Arabidopsis thaliana KAI2 (Probable esterase KAI2) [Q9SZU7]

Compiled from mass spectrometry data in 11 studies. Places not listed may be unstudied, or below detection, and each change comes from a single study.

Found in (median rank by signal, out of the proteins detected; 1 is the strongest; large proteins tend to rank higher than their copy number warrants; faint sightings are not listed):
- seedling; no. 2600 of 6000 (6 studies, 1600 to 3900)
- cell suspension culture; no. 3300 of 4800 (1 study)
- whole plant; no. 5400 of 8500 (2 studies, 3800 to 6900)

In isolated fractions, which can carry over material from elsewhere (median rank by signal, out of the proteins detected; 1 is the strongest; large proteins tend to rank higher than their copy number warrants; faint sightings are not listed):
- cell suspension culture, soluble fraction; no. 260 of 6000 (1 study)

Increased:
- 8 h white light vs 0 h (etiolated) — whole seedlings of Arabidopsis thaliana Col-0 grown 3 days in the dark — 2.9x (n=3)
- 12 h white light vs 0 h (etiolated) — whole seedlings of Arabidopsis thaliana Col-0 grown 3 days in the dark — 4.6x (n=3)
- 24 h white light vs 0 h (etiolated) — whole seedlings of Arabidopsis thaliana Col-0 grown 3 days in the dark — 4.4x (n=3)
- 48 h white light vs 0 h (etiolated) — whole seedlings of Arabidopsis thaliana Col-0 grown 3 days in the dark — 5.7x (n=3)
- 96 h white light vs 0 h (etiolated) — whole seedlings of Arabidopsis thaliana Col-0 grown 3 days in the dark — 5.5x (n=3)
- light-grown vs dark-grown — Arabidopsis thaliana cell suspension cultures — 7.6x (n=4)
- nitrogen starvation vs control with nitrogen — Arabidopsis thaliana Col-0 plants — 1.6x (n=4)
- carbon starvation vs control with carbon, in atg5 knockout — Arabidopsis thaliana plants — 2x (n=4)
- nitrogen starvation vs control with nitrogen, in atg5 knockout — Arabidopsis thaliana plants — 2.1x (n=4)
- carbon starvation vs control with carbon, in atg7 knockout — Arabidopsis thaliana plants — 2.8x (n=4); this study has 2 more such comparisons